## CDC73 Cell division control protein 73, Saccharomyces cerevisiae

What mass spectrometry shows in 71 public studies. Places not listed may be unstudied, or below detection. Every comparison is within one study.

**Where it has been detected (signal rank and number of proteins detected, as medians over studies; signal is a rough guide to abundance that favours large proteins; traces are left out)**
cultured cells	#1200 of 3300 (65 studies, middle half 1100 to 1500)
meiotic cells	#1300 of 2600 (1 study)
colonies	#1600 of 2500 (1 study)

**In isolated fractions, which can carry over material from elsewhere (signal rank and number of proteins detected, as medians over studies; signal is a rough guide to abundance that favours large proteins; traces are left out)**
cultured cells, chromatin	#960 of 4600 (1 study)
cultured cells, 78,000 g pellet	#800 of 2800 (1 study)

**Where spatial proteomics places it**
nucleus	yeast cells

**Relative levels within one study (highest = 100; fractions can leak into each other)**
fractions of cultured cells: whole 100, crude membranes 75, ER membranes, Rtn1 immunoisolation 33, carbonate-washed membranes 30
fractions of cultured cells: 78,000 g pellet 100, cytosol 77, 24,000 g pellet 70, 1,000 g pellet 50, down to 6,000 g pellet 32

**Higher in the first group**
Saccharomyces cerevisiae chemostat cultures at dilution rate 0.2 per hour | nitrogen limitation (C/N 30) vs carbon limitation | 1.6x (n=2)
Saccharomyces cerevisiae chemostat cultures at dilution rate 0.2 per hour | nitrogen limitation (C/N 50) vs carbon limitation | 2.1x (n=2)
Saccharomyces cerevisiae chemostat cultures at dilution rate 0.2 per hour | nitrogen limitation (C/N 115) vs carbon limitation | 2.4x (n=2)

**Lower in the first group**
soluble fraction of Saccharomyces cerevisiae cultures | 46 °C for 30 min vs 25 °C | quantified only in 25 °C (n=3)

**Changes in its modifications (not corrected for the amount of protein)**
S143 phosphorylation (Q06697): Saccharomyces cerevisiae wild-type cells grown in synthetic dextrose complete medium | nitrogen starvation vs exponential growth, wild type | 2.2x lower (n=6)